Sus scrofa SH3KBP1 – SH3 domain containing kinase binding protein 1 [ENSSSCP00000029213]

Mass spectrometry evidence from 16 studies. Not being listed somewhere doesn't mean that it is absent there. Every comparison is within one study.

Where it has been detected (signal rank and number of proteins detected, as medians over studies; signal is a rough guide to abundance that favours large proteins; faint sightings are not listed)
peripheral blood mononuclear cells [rank 440 of 2800 (1 study)]
pancreatic ductal organoids [rank 1700 of 8300 (1 study)]
left ventricle [rank 1400 of 5000 (1 study)]
right ventricle [rank 1400 of 5000 (1 study)]
caudate nucleus [rank 1600 of 5100 (1 study)]
heart left ventricle [rank 1300 of 3500 (1 study)]
lung [rank 1800 of 6100 (1 study)]
IPEC-J2 cells [rank 1100 of 2000 (1 study)]
airway leukocytes [rank 1300 of 2400 (1 study)]
IPEC-J2 cells (Sus scrofa with Salmonella enterica) [rank 1300 of 2100 (1 study)]
longissimus dorsi muscle [rank 2100 of 5100 (1 study)]
lung [rank 2100 of 4600 (1 study)]
lung upper lobe [rank 1900 of 2900 (1 study)]
skeletal muscle [rank 2000 of 3000 (1 study)]
left atrium [rank 2600 of 5200 (1 study)]
endometrium [rank 2600 of 5100 (1 study)]
lung lower lobe [rank 2100 of 3200 (1 study)]
right atrium [rank 2700 of 5200 (1 study)]
cerebral cortex [rank 2600 of 4600 (1 study)]
anterior pituitary cells [rank 3100 of 6400 (1 study)]
duodenum [rank 2400 of 3500 (1 study)]
pituitary gland [rank 3700 of 6400 (1 study)]

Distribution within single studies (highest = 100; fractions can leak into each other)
right ventricle 100, left ventricle 95, left atrium 29, right atrium 28

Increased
6 months vs 0 months old, large-body Lijiang pigs — longissimus dorsi muscle of large-body Lijiang pigs — 2.1× (n=3)

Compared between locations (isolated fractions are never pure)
left atrium vs left ventricle — heart tissue biopsies of pigs — 3.3× lower (n=3)
right atrium vs right ventricle — heart tissue biopsies of pigs — 3.6× lower (n=3)